== SCO1566 – Acyltransferase in Streptomyces coelicolor [Q9L1B5] ==

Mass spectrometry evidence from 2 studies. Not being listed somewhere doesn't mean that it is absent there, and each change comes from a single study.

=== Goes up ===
• tetracycline (0.25 µg/ml, 2 h) vs untreated, in wild type — 70S ribosome fractions from wild-type Streptomyces coelicolor A3(2) cells — 1.7-fold (n=4)

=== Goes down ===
• wblC deletion vs wild type, both treated with tetracycline — 70S ribosome fractions from Streptomyces coelicolor A3(2) wblC deletion mutant cells vs 70S ribosome fractions from wild-type Streptomyces coelicolor A3(2) cells — 4.4-fold (n=4)
• atrA overexpression vs empty vector, both in scbA deletion strain, 27 h — Streptomyces coelicolor A3(2) scbA deletion strains grown on solid 79NG medium — 1.8-fold (n=3)